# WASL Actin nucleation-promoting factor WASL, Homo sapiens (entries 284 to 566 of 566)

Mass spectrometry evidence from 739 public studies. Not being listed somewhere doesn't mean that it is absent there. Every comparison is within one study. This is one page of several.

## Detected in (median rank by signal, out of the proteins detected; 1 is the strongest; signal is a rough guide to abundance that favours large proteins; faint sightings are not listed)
OKF6/TERT1 cells [no. 2300 of 4100 (1 study)]
stem cell-derived islets [no. 2400 of 4700 (1 study)]
differentiated neural progenitor cells [no. 2700 of 5900 (1 study)]
HT-29 cells [no. 3200 of 8300 (4 studies, 2000 to 4400)]
NIH:OVCAR-3 cells [no. 2500 of 4900 (1 study)]
osteoblasts [no. 3000 of 7100 (1 study)]
DU145 cells [no. 2800 of 6200 (2 studies, 2700 to 2900)]
nasal epithelium ALI culture [no. 2300 of 4300 (1 study)]
UPMD2 cells [no. 2000 of 3200 (1 study)]
Panc-1 cells [no. 2900 of 6600 (5 studies, 1600 to 3800)]
SiHa cells (Homo sapiens with Human papillomavirus type 16) [no. 2200 of 3900 (1 study)]
HCT-15 cells [no. 2800 of 5900 (2 studies, 2600 to 2900)]
1BR3-hTERT cells [no. 3100 of 7400 (1 study)]
SCC13 cells [no. 2400 of 4400 (1 study)]
frontal lobe [no. 2000 of 3000 (1 study)]
iPSC-derived retinal pigment epithelium [no. 3100 of 7600 (1 study)]
A549-hACE2 cells (Homo sapiens with Severe acute respiratory syndrome coronavirus 2) [no. 3000 of 6700 (1 study)]
AGS cells [no. 2600 of 5300 (3 studies, 2400 to 2900)]
ovarian tumor [no. 3100 of 7300 (3 studies, 2900 to 3300)]
A549-hACE2 cells [no. 3000 of 6700 (1 study)]
T47D cells [no. 2700 of 5600 (5 studies, 2400 to 3300)]
HFFF-TERT fibroblasts (Homo sapiens with Human betaherpesvirus 5) [no. 3000 of 7000 (2 studies, 3000 to 3100)]
induced pluripotent stem cells [no. 3200 of 7700 (14 studies, middle half 2500 to 3700)]
Hep3B2.1-7 cells [no. 3000 of 6600 (1 study)]
SK-N-BE(2) cells (Homo sapiens with Human alphaherpesvirus 3) [no. 2700 of 5600 (1 study)]
breast [no. 3000 of 6600 (2 studies, 2100 to 3800)]
Capan-2 cells [no. 2600 of 4900 (1 study)]
HepG2 cells [no. 3200 of 7700 (13 studies, middle half 3000 to 3800)]
colon [no. 2400 of 4400 (5 studies, 2300 to 2700)]
MCF10A cells [no. 3100 of 7200 (5 studies, 3000 to 4100)]
coronary artery smooth muscle cells [no. 2300 of 3800 (1 study)]
cardiac organoids [no. 2600 of 5100 (2 studies, 2100 to 3200)]
dermal microvascular endothelial cells [no. 3000 of 6700 (2 studies, 2300 to 3800)]
Caco-2 cells (Homo sapiens with Severe acute respiratory syndrome coronavirus 2) [no. 2600 of 5100 (4 studies, 2000 to 3200)]
U251 cells [no. 3000 of 6600 (2 studies, 2900 to 3200)]
lung [no. 2900 of 5800 (5 studies, 1800 to 3100)]
stem cell-derived cardiomyocyte aggregates [no. 2400 of 4000 (1 study)]
double-positive cells [no. 2800 of 5800 (1 study)]
HFF-1 cells (Homo sapiens with Human betaherpesvirus 5) [no. 2700 of 5100 (1 study)]
BxPC-3 cells [no. 2200 of 3400 (2 studies)]
ARPE-19 cells [no. 3000 of 6600 (2 studies, 2600 to 3400)]
thoracic aorta [no. 3100 of 6800 (1 study)]
iPS cells [no. 2300 of 3800 (4 studies, 2200 to 2700)]
A549 cells (Homo sapiens with Influenza B virus) [no. 2700 of 5300 (1 study)]
HaCaT cells [no. 3500 of 8400 (3 studies, 2400 to 3500)]
KM12C cells [no. 3100 of 6800 (1 study)]
T-REx-293 cells [no. 3200 of 7100 (2 studies, 2900 to 3400)]
2-cell embryo [no. 3000 of 6100 (1 study)]
high-grade glioma [no. 2600 of 4600 (1 study)]
colorectal tumor [no. 3400 of 8000 (2 studies, 3300 to 3500)]
MIA PaCa-2 cells [no. 3000 of 6100 (7 studies, 2400 to 3500)]
ileum [no. 2300 of 3500 (1 study)]
MO3.13 cells [no. 2100 of 3100 (1 study)]
hTERT RPE-1 cells [no. 3400 of 7800 (2 studies, 2600 to 4100)]
enteroids [no. 3000 of 6300 (1 study)]
HCT116 cells [no. 3000 of 6100 (22 studies, middle half 2600 to 3500)]
myotubes [no. 2700 of 4800 (1 study)]
urothelial tumoroids [no. 2400 of 3800 (1 study)]
HLE-B3 cells [no. 2700 of 4600 (1 study)]
transplanted colon organoids [no. 2700 of 4700 (1 study)]
NCI-H1975 cells [no. 3500 of 7900 (1 study)]
NB1 cells [no. 3600 of 8300 (2 studies, 3400 to 3800)]
A549-ACE2 cells [no. 2900 of 5400 (2 studies, 2400 to 3400)]
ovarian clear cell carcinoma cells [no. 3100 of 6100 (1 study)]
myoblasts [no. 2300 of 3400 (1 study)]
diffuse intrinsic pontine glioma cells [no. 2500 of 4100 (1 study)]
left atrium [no. 2900 of 5300 (1 study)]
iPSC-derived cardiac cells [no. 3300 of 6800 (1 study)]
iPSC-derived myoblasts [no. 3000 of 5700 (1 study)]
Tig120 fibroblasts [no. 2300 of 3500 (1 study)]
DLD-1 cells [no. 3200 of 6600 (5 studies, 1700 to 4000)]
EBC-1 cells [no. 3300 of 7100 (1 study)]
embryonic stem cells [no. 3400 of 7200 (5 studies, 2200 to 3800)]
liver [no. 2900 of 5400 (7 studies, 2100 to 3600)]
low-grade serous ovarian cancer cells [no. 2300 of 3400 (1 study)]
OECM-1 cells [no. 3300 of 6700 (1 study)]
neurons [no. 3000 of 5800 (1 study)]
Flp-In T-REx 293 cells [no. 3700 of 8300 (1 study)]
BE(2)-C cells [no. 3500 of 7400 (1 study)]
cortical organoids [no. 2800 of 4900 (3 studies, 2300 to 3300)]
BT-20 cells [no. 3100 of 6000 (2 studies, 2800 to 3500)]
HEK293 Flp-In cells [no. 3700 of 8400 (1 study)]
blastocyst [no. 3100 of 5800 (1 study)]
Flp-In 293 cells [no. 3600 of 7700 (1 study)]
NT2-D1 cells [no. 2800 of 4800 (1 study)]
NCI-H660 cells [no. 4000 of 9500 (1 study)]
bone marrow mesenchymal stem cells [no. 3400 of 7100 (1 study)]
bladder cancer cell lines [no. 2900 of 4900 (1 study)]
fibroblasts (Homo sapiens with Murine respirovirus) [no. 3500 of 7300 (1 study)]
iPSC-derived endothelial cells [no. 3400 of 6700 (1 study)]
SKOV3-IP1 cells [no. 3300 of 6300 (1 study)]
head and neck squamous cell carcinoma tumor [no. 4000 of 9200 (1 study)]
iPSC-derived cortical neurons [no. 3100 of 5500 (2 studies, 3000 to 3200)]
urothelial tumor cells [no. 2600 of 3700 (1 study)]
liver sinusoidal endothelial cells [no. 3500 of 6800 (1 study)]
articular chondrocytes [no. 3600 of 7200 (1 study)]
granulosa cells [no. 3000 of 5200 (2 studies, 2700 to 3400)]
Jurkat cells [no. 3800 of 8300 (2 studies, 2700 to 5000)]
left ventricle [no. 3000 of 5000 (3 studies, 2900 to 4700)]
D283 Med cells [no. 4100 of 9600 (1 study)]
H9 embryonic stem cells [no. 2900 of 4600 (1 study)]
neuroblastoma cells [no. 2600 of 3800 (1 study)]
endometrium [no. 2700 of 4000 (1 study)]
cardiac fibroblasts [no. 2700 of 3900 (1 study)]
pluripotent stem cell-derived neurons [no. 2700 of 4100 (1 study)]
BLM cells [no. 3800 of 7700 (1 study)]
Ewing sarcoma xenograft tumors (Homo sapiens with Mus musculus) [no. 3300 of 5600 (1 study)]
primary hepatocytes [no. 3200 of 5400 (2 studies, 3100 to 3300)]
A549-ACE2 cells (Homo sapiens with Severe acute respiratory syndrome coronavirus 2) [no. 3300 of 5700 (3 studies, 2300 to 4300)]
Huh7 cells (Homo sapiens with Severe acute respiratory syndrome coronavirus 2) [no. 3400 of 5900 (2 studies, 2100 to 4600)]
SUM159PT cells [no. 3300 of 5600 (5 studies, 2500 to 3600)]
endothelial cells [no. 2900 of 4300 (1 study)]
stem cell-derived cerebral organoids [no. 3300 of 5600 (1 study)]
BT40 cells [no. 3000 of 4600 (1 study)]
thyroid gland [no. 2800 of 4100 (2 studies, 2700 to 3000)]
Ewing sarcoma cells [no. 3800 of 7300 (1 study)]
right atrium [no. 3200 of 5200 (2 studies, 3000 to 3400)]
brain microvascular endothelial cells [no. 3200 of 5100 (4 studies, 1800 to 4000)]
jejunal enteroids [no. 3600 of 6700 (1 study)]
HaCaT cells (Homo sapiens with Human alphaherpesvirus 1) [no. 3400 of 5800 (1 study)]
A549 cells (Homo sapiens with Human adenovirus C serotype 5) [no. 3300 of 5600 (1 study)]
JHOC-5 cells [no. 3700 of 6900 (2 studies, 2400 to 5000)]
dermal lymphatic endothelial cells [no. 3000 of 4600 (1 study)]
GP2d cells [no. 3700 of 6700 (1 study)]
Merkel cell carcinoma xenograft tumor (Homo sapiens with Mus musculus) [no. 4600 of 11000 (1 study)]
VL-17A cells [no. 3500 of 6100 (1 study)]
RPE1 cells [no. 3200 of 5100 (2 studies, 3000 to 3500)]
HPAF-II cells [no. 3200 of 4900 (1 study)]
MFM223 and MDA-MB-231 cells [no. 3800 of 6900 (1 study)]
giant cell tumor of bone cells [no. 3800 of 7000 (1 study)]
induced hepatocytes [no. 3500 of 5900 (1 study)]
cultured cancer cells [no. 4200 of 8300 (1 study)]
SK-MEL-147 cells [no. 4100 of 8000 (1 study)]
anterior lens capsule [no. 3400 of 5500 (1 study)]
LNCaP cells [no. 3700 of 6400 (4 studies, 3500 to 4400)]
foreskin fibroblasts [no. 4000 of 7200 (1 study)]
osteosarcoma cells [no. 3900 of 7100 (1 study)]
MelJuSo cells [no. 3800 of 6700 (1 study)]
SK-N-BE(2)-C cells [no. 3200 of 4700 (1 study)]
bile duct [no. 3200 of 4600 (1 study)]
OVCAR-8 cells [no. 3800 of 6600 (1 study)]
H4 cells [no. 3400 of 5100 (1 study)]
hepatic stellate cells [no. 3800 of 6400 (1 study)]
UM-UC-3 cells [no. 3400 of 5200 (1 study)]
K562 cells [no. 4100 of 7300 (9 studies, middle half 3800 to 4800)]
tumor pericytes [no. 3600 of 5600 (1 study)]
heart left ventricle [no. 4000 of 6800 (2 studies, 3600 to 4300)]
iPSC-derived midbrain progenitor cells [no. 4000 of 6700 (1 study)]
gastric cancer cell lines [no. 4300 of 7500 (1 study)]
MDA-MB-231-LM2 cells [no. 3700 of 5600 (1 study)]
LM2 cells [no. 4300 of 7400 (1 study)]
MV4-11 cells [no. 4700 of 8400 (2 studies, 3700 to 5600)]
SU.86.86 cells [no. 4600 of 7900 (1 study)]
cholangiocytes [no. 4400 of 7500 (1 study)]
DKFZ-BT40 cells [no. 3900 of 5600 (1 study)]
cultured breast cell line [no. 4300 of 6900 (1 study)]
LS174T cells [no. 4000 of 6000 (1 study)]
KCNR cells [no. 4800 of 8700 (1 study)]
HMC3 cells [no. 4700 of 8100 (2 studies, 3800 to 5500)]
liver metastasis [no. 4400 of 7000 (1 study)]
AC16 cells [no. 4300 of 6500 (2 studies, 4100 to 4500)]
LNCaP AI cells [no. 4400 of 6700 (1 study)]
NCI-H1568 cells [no. 4500 of 7200 (1 study)]
Mast97 cells [no. 5300 of 8700 (1 study)]
OV81.2 cells [no. 4800 of 7200 (1 study)]
mammary xenograft tumor (Homo sapiens with Mus musculus) [no. 5100 of 8100 (1 study)]
293T cells (Homo sapiens with Severe acute respiratory syndrome coronavirus 2) [no. 5000 of 7600 (1 study)]
293T cells [no. 5100 of 7600 (1 study)]
MAST109 cells [no. 5500 of 8700 (1 study)]
IMR-90 cells [no. 5100 of 7500 (1 study)]
KYSE-270 cells [no. 5400 of 8300 (1 study)]

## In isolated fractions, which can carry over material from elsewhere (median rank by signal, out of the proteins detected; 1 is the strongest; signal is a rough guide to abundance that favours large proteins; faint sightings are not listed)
aorta, anion exchange late peak [no. 360 of 1700 (1 study)]
SK-BR-3 cells, membranes [no. 650 of 2500 (1 study)]
naive pluripotent stem cells, chromatin [no. 1000 of 5600 (1 study)]
hippocampus, lysis buffer extract [no. 870 of 4300 (1 study)]
hippocampus, RIPA buffer extract [no. 1000 of 4200 (1 study)]
HBEC34-KT cells, culture medium [no. 1200 of 5000 (1 study)]
angular gyrus, sarkosyl-insoluble fraction [no. 1100 of 4000 (1 study)]
engineered vascular tissue, ECM-enriched extract (guanidine) [no. 1500 of 7800 (1 study)]
amniotic fluid, extracellular vesicles [no. 980 of 3400 (1 study)]
pancreatic cancer cell lines, cell surface [no. 1000 of 3600 (1 study)]
engineered vascular tissue, soluble extract [no. 1700 of 8100 (1 study)]
foreskin fibroblasts, cytoplasm [no. 1600 of 5900 (1 study)]
fibroblasts, organelles (Homo sapiens with Murine respirovirus) [no. 1900 of 6700 (1 study)]

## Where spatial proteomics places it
cytosol [SGBS adipocytes, SGBS preadipocytes]

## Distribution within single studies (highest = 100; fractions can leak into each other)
autonomic ganglia cancer cell lines 100, kidney cancer cell lines 73, skin cancer cell lines 70, pancreas cancer cell lines 66, down to haematopoietic and lymphoid cancer cell lines 20
SK-BR-3 cells 100, HCC1569 cells 51, HCC1187 cells 51, MCF7 cells 50, down to BT-549 cells 32
SK-MEL-1 cells 100, G-361 cells 95, SH-4 cells 71, SK-MEL-3 cells 62, down to A375 cells 41
COR-L24 cells 100, TT cells 76, SU.86.86 cells 19, KYSE-270 cells 11
PLC/PRF/5 cells 100, Huh7 cells 86, Hep3B cells 78, HuH-1 cells 67, down to HLF cells 36
SK-MEL-2 cells 100, A431 cells 68, MCF7 cells 60, NCI-H2030 cells 59, down to Jurkat cells 5
Panc 10.05 cells 100, HPAC cells 90, SW1990 cells 80, AsPC-1 cells 74, down to MIA PaCa-2 cells 33
PLC/PRF/5 cells 100, Huh7 cells 87, Hep3B cells 78, HuH-1 cells 67, down to PH5CM-LTb1 cells 26
OVSAHO cells 100, KURAMOCHI cells 80, CaOV3 cells 80, IGROV1 cells 78, down to NIH:OVCAR-3 cells 44
fractions of neural stem cells: cytosol 100, whole 89, nucleus 41
fractions of aorta: anion exchange late peak 100, whole extract 25, heparin cation exchange peak 18
fractions of MDA-MB-231 cells: small extracellular vesicles 100, large extracellular vesicles 71, blebbisomes 52, motile vesicles 46

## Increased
SARS-CoV-2 infection (24 h) vs mock — human Calu-3 cells — 1.7× (n=3)
doxycycline-induced EWSR1-FLI1 knockdown vs untreated — human CHLA-10 Ewing sarcoma cells with doxycycline-inducible EWSR1-FLI1 shRNA — 1.6× (n=3)
differentiated cells vs stem cells — differentiated epithelial cells of human colon organoids grown in vitro vs stem cells of human colon organoids grown in vitro — 1.6× (n=3)
hydrocortisone (2.75 µM, 48 h) vs vehicle — human H1944 lung adenocarcinoma cells grown after hormone deprivation — 1.6× (n=3)
gefitinib-resistant HCC827/GR vs parental HCC827 — human HCC827 lung adenocarcinoma cells — 1.8× (n=3)
50 µM mitragynine (24 h) vs DMSO vehicle — human HT-29 colorectal adenocarcinoma cells — 2.8× (n=5)
induced hepatocytes vs iPSCs, both control — induced hepatocytes differentiated from human iPSCs in culture vs human induced pluripotent stem cells — 1.8× (n=5)
day 6 vs day 0 of neuronal differentiation — H9 human embryonic stem cells differentiating into induced neurons by NGN2 induction — 1.4× (n=2)
day 8 vs day 0 of neuronal differentiation — H9 human embryonic stem cells differentiating into induced neurons by NGN2 induction — 1.3× (n=2)
day 10 vs day 0 of neuronal differentiation — H9 human embryonic stem cells differentiating into induced neurons by NGN2 induction — 1.3× (n=2)
day 12 vs day 0 of neuronal differentiation — H9 human embryonic stem cells differentiating into induced neurons by NGN2 induction — 1.3× (n=2)
day 60 vs day 5 of maturation, cTnC D65A mutant — human iPSC-derived cardiomyocytes — 2.1× (n=3)
day 1 vs day 0 of doxycycline-induced NGN3 differentiation — human NGN3-inducible iPSC-derived neurons (NGN3m line) differentiated in culture — 1.6× (n=3)
day 3 vs day 0 of doxycycline-induced NGN3 differentiation — human NGN3-inducible iPSC-derived neurons (NGN3m line) differentiated in culture — 1.8× (n=3)
day 13 of differentiation vs day 0 iPSCs — human Ff-I01 iPSCs differentiated into hepatocyte-like cells in 2D culture — 1.3× (n=3)
day 21 of differentiation vs day 0 iPSCs — human Ff-I01 iPSCs differentiated into hepatocyte-like cells in 2D culture — 1.6× (n=3)
hepatocellular carcinoma tumor vs adjacent non-tumor tissue — liver tissue from patients with hepatocellular carcinoma — 2.1× (n=124)
10 nM R1881 vs ethanol vehicle — human LNCaP cells grown in charcoal-stripped serum medium — 1.6× (n=3)
day 15 of differentiation vs day 0, wild type — human LUHMES cells differentiated towards neurons in culture — 1.5× (n=3)
radioresistant vs parental (radiosensitive) — human MDA-MB-231 triple-negative breast cancer cells — 3.1× (n=3)
STAU1 knockdown vs control — human RD embryonal rhabdomyosarcoma cells — 2.5× (n=3)
day 3 vs day 0 of neuronal induction, 2D culture — human ReNcell neural stem cells differentiated into neurons — 1.4× (n=2)
day 8 vs day 0 of neuronal induction, 2D culture — human ReNcell neural stem cells differentiated into neurons — 1.7× (n=2)
day 18 vs day 0 of neuronal induction, 2D culture — human ReNcell neural stem cells differentiated into neurons — 1.5× (n=2)
retinoic acid then retinoic acid plus TPA in 10% FBS for 6 days vs undifferentiated — human SH-SY5Y neuroblastoma cells — 1.5× (n=3)

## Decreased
adipogenic differentiation (14 days) vs undifferentiated — human bone marrow-derived mesenchymal stromal cells expanded in culture — 3.8× (n=5)
STIL vs FOXJ1-negative epithelium — laser-microdissected epithelial cells from human fallopian tube lesions and high-grade serous carcinoma — 1.6× (n=8)
invasive carcinoma vs FOXJ1-negative epithelium — laser-microdissected epithelial cells from human fallopian tube lesions and high-grade serous carcinoma — 1.6× (n=6)
cysteine-free medium vs complete medium (24 h) — human HEK293T cells — 1.7× (n=4)
MG132 vs DMSO in cysteine-free medium — human HEK293T cells — 1.7× (n=4)
iPSC 201B7 vs parental dermal fibroblasts — human induced pluripotent stem cells 201B7 vs human dermal fibroblasts HDF1388 in culture — 1.6× (n=3)
aneurysm tissue without thrombus vs control aorta — infrarenal abdominal aorta tissue from human adults — 8.7× (n=5)
day 5 vs day 3 of doxycycline-induced NGN3 differentiation — human NGN3-inducible iPSC-derived neurons (NGN3m line) differentiated in culture — 1.6× (n=3)
actinomycin D (18 h) vs untreated — human MDA-MB-231 breast cancer cells — 1.5× (n=5)
500 nM brequinar (7 days) vs DMSO — human PaTu-8902 pancreatic cancer cells — 1.4× (n=3)
reconditioning with whole blood vs decellularized — tissue-engineered human veins — 1.3× (n=15)

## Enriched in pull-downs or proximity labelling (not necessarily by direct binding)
CAR-BirA BioID vs control construct — streptavidin pull-downs from human 16HBE bronchial epithelial cells — 6.5× (n=4)
6psHA pull-down vs biotin alone — pull-downs with NeutrAvidin beads from lysates of human bone marrow stromal cells — quantified only in 6psHA (n=5)
ppsHA pull-down vs biotin alone — pull-downs with NeutrAvidin beads from lysates of human bone marrow stromal cells — quantified only in ppsHA (n=5)
biotin labeling vs no biotin, both after bafilomycin A1 pretreatment — streptavidin pull-downs from human cells expressing miniTurbo-OPTN-GFP — 5.2× (n=4)
FLAG-TurboID-UPF1 vs FLAG-TurboID alone, in SMG7 knockout cells — streptavidin pull-downs of biotinylated proteins from human Flp-In T-REx 293 cells expressing FLAG-TurboID constructs — quantified only in UPF1 SMG7 KO (n=3)
FLAG-TurboID-UPF1 vs FLAG-TurboID alone, in SMG7 knockout cells with SMG5 knockdown — streptavidin pull-downs of biotinylated proteins from human Flp-In T-REx 293 cells expressing FLAG-TurboID constructs — quantified only in UPF1 KO+SMG5 KD (n=3)
anti-p62 immunoprecipitation vs IgG control, trisomy 13 cells with bafilomycin A1 — immunoprecipitates from human HCT116 colon carcinoma cells — quantified only in 13/3 p62 BafA1 (n=4)
nsp1-BioID2 pull-down vs BioID2-HA control pull-down — streptavidin pull-downs of biotinylated proteins from human HEK293 cells expressing BioID2 fusions — quantified only in nsp1-BioID2 (n=2)
TurboID-UPF3B wild type vs TurboID control — proximity-labelled proteins in human Flp-In T-REx 293 UPF3B knockout cells — quantified only in UPF3B wild type (n=3)
RNPS1 C-terminal deletion-TurboID vs NLS-TurboID control — streptavidin pull-downs of biotinylated proteins from human HEK293 Flp-In T-REx cells expressing FLAG-TurboID constructs — quantified only in RNPS1 DelC (n=4)
TurboID-SCAPER pull-down vs untagged cells, both with combretastatin A4 — streptavidin pull-downs of biotinylated proteins from human Flp-In T-REx HEK293 cells — 2.7× (n=2)
HA-miniTurboID-DPP9 S730A pull-down vs cells without bait, both with thapsigargin — streptavidin pull-downs of biotinylated proteins from human HEK293 DPP9 knockout Flp-In T-REx cells — 5.8× (n=2)
miniTurbo-CSNK1G1 (30 min biotin) vs miniTurbo-V5 alone (60 min biotin) — streptavidin pull-downs from human HEK293T cells — quantified only in CK1γ1 bait (n=3)
TurboID::SQSTM1 pull-down vs TurboID alone — streptavidin pull-downs of biotinylated proteins from human HEK-293T cells transduced with lentiviral constructs — 2.9× (n=4)
wild-type SGTA-BioID2 vs Myc-BioID2 — streptavidin pull-downs of biotinylated proteins from SGTA-knockout human HepG2 cells expressing BioID2 fusions — 2.6× (n=3)
GFP-WDFY2 pull-down vs GFP alone — GFP-Trap pull-downs from human hTERT-RPE1 cells stably expressing GFP-WDFY2 vs GFP-Trap pull-downs from human hTERT-RPE1 cells stably expressing GFP — quantified only in GFP-WDFY2 (n=3)
BirA-YAP pull-down vs BirA empty — streptavidin BioID pull-downs from human LX-2 hepatic stellate cells — quantified only in BirA-YAP (n=3)

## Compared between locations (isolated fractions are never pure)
late vs early endosomes, infected without amphotericin B — Homo sapiens A549 cells — 1.5× lower (n=3)
anion exchange late peak vs protein extract — guanidine-HCl extracts of thoracic aortic aneurysm tissue from patients — 4.3× higher (n=4)
density fraction 4 (endo-lysosomal-enriched EVs) vs fraction 1 (plasma membrane-enriched EVs) — extracellular vesicles isolated by density gradient from postmortem brain tissue of individuals with Alzheimer's disease — 1.9× lower (n=8)
isolated cerebral vessels vs bulk cortical tissue — cortical brain tissue of healthy adult humans — 3.8× lower (n=4)
nuclear vs cytoplasmic fraction, mock-infected — Homo sapiens foreskin fibroblasts — 5.7× lower (n=3)
neurites vs somata, wild-type ZNF804A — Homo sapiens iPSC-derived cortical neurons — 1.7× higher (n=5)
KURAMOCHI vs NIHOVCAR3 cells — Homo sapiens — 1.8× higher (n=6)
MoVes vs small EVs — extracellular vesicles from human MDA-MB-231 breast cancer cells — 2.1× lower (n=3)
nucleus vs whole cell input — human neural stem cells — 2.2× lower (n=4)
nucleus vs cytosol — human neural stem cells — 2.5× lower (n=4)
PC3 vs 22RV1 cells, both vehicle controls in full medium — Homo sapiens — 1.8× lower (n=2)

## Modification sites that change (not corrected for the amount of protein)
S430 phosphorylation (O00401): 10% serum (10 min) vs untreated — human HaCaT cells — 2× lower (n=4)
S430 phosphorylation (O00401): Salmonella infection (30 min) vs uninfected — human HCT116 cells — 5× higher (n=3)
S430 phosphorylation (O00401): Salmonella infection (2 h) vs uninfected — human HCT116 cells — 3× higher (n=3)
S430 phosphorylation (O00401): Salmonella infection for 2 h vs 30 min — human HCT116 cells — 1.7× lower (n=3)
S430 phosphorylation (O00401): 10% serum (10 min) vs untreated — human HepG2 cells — 2.5× higher (n=4)
Y175 phosphorylation (O00401): 10% serum (10 min) vs untreated — human HaCaT cells — 4.3× higher (n=4)
Y256 phosphorylation (O00401): hypoxia and glucose deprivation vs normoxia and glucose-replete — human 5637 bladder cancer cells — 2.6× lower (n=3)
Y256 phosphotyrosine (O00401): dasatinib (2 h) vs untreated — human 786-O renal cell carcinoma cells — 7.2× lower (n=2)
Y256 phosphorylation (O00401): 30 min anti-IgM stimulation vs unstimulated, both with DMSO solvent — human BL-2 Burkitt lymphoma cells — 2.2× higher (n=2)
Y256 phosphorylation (O00401): 10% serum (10 min) vs untreated — human BT-474 cells — 1.6× higher (n=4)
Y256 phosphorylation (O00401): 10% serum (10 min) vs untreated — human DLD-1 cells — 1.6× higher (n=4)
Y256 phosphorylation (O00401): osimertinib-resistant AZR3 vs sensitive parental, both DMSO-treated — human H1975 lung adenocarcinoma cells — 1.5× higher (n=3)
Y256 phosphorylation (O00401): MRTX1257 (24 h) vs DMSO — human NCI-H358 lung cancer cells — 1.6× higher (n=4)
Y256 tyrosine phosphorylation (O00401): CSK inhibitor (120 min) vs DMSO — human HBL1 B-cell lymphoma cells — 1.7× lower (n=3)
Y256 phosphorylation (O00401): regorafenib, vemurafenib and GDC-0994 combination vs vehicle — human HCT116 colorectal carcinoma cells — 3.6× lower (n=2)
Y256 phosphorylation (O00401): tamoxifen-resistant (TAMR) vs parental, both serum-starved and unstimulated — human MCF7 breast cancer cells — 8.9× lower (n=3)
Y256 phosphorylation (O00401): lapatinib (24 h) vs DMSO — human OE19 oesophageal adenocarcinoma cells — 1.7× higher (n=3)
Y256 phosphorylation (O00401): brigatinib (2.5 µM, 1 h) vs untreated — human OVCAR-8 ovarian cancer cells — 2.7× lower (n=3)
Y256 phosphorylation (O00401): brigatinib (2.5 µM, 24 h) vs untreated — human OVCAR-8 ovarian cancer cells — 2.4× lower (n=3)
Y256 phosphorylation (O00401): copanlisib plus subasumstat (24 h) vs vehicle control (24 h) — human pancreatic ductal adenocarcinoma cells — 1.8× lower (n=3)
Y256 phosphorylation (O00401): 2 µM rosiglitazone vs solvent control — differentiated human SGBS adipocytes at day 12 — 2.2× higher (n=4)
Y256 phosphorylation (O00401): 4 days vs 0 min of differentiation — human pluripotent stem cells differentiating into cerebral organoids — 2.1× lower (n=4)